## Polar metabolites in human leukemia cell lines outside the major leukemia subtypes

Leukemia cell lines from a large cancer cell line collection that fall outside the main leukemia categories were grown in suspension in RPMI 1640 with fetal bovine serum. They were pelleted, washed in cold saline and extracted with cold 80% methanol. A targeted panel of small polar metabolites was then measured by hydrophilic interaction chromatography with positive-mode tandem mass spectrometry.

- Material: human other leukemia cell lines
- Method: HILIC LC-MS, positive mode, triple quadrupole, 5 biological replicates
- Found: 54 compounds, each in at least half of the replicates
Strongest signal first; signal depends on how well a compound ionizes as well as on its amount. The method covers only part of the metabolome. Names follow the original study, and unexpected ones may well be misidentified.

- Proline
- Choline
- Glutamic acid
- CAR 2:0
- Putrescine
- Betaine
- Glutamine
- Arginine
- Isoleucine
- Leucine
- Hydroxyproline
- Butyrylcarnitine or Isobutyrylcarnitine
- Taurine
- CAR 3:0
- Gamma-butyrobetaine
- Asparagine
- Creatine
- Carnitine
- Thiamine
- Valerylcarnitine or Isovalerylcarnitine or 2-Methylbutyroylcarnitine
- Glycerophosphocholine
- Histidine
- Ornithine
- GABA
- Aspartic acid
- Threonine
- Serine
- Creatinine
- Alanine
- Pyroglutamic acid
- Nicotinamide
- Acetylcholine
- Tryptophan
- Symmetric dimethylarginine or Asymmetric dimethylarginine
- Methionine
- CAR 16:0
- Tyrosine
- CAR 18:1
- Dimethylglycine
- CAR 6:0
- Allantoin
- CAR 3:0;DC
- beta-Alanine [detected in 4 of 5]
- S-Adenosylhomocysteine
- Glycine
- CAR 18:0 [detected in 3 of 5]
- Citrulline
- CAR 14:0 [detected in 4 of 5]
- Methionine sulfoxide
- Serotonin
- CAR 12:0 [detected in 4 of 5]
- Xanthosine [detected in 4 of 5]
- NMMA [detected in 4 of 5]
- CAR 20:4 [detected in 4 of 5]

Proline, choline and glutamate give the strongest signals, followed by acetylcarnitine (CAR 2:0) and putrescine. Signal in positive-mode targeted mass spectrometry depends heavily on how well each compound ionizes, so the ranking is not a ranking of concentration. Glycine, for example, is abundant in cells but gives a weak signal here.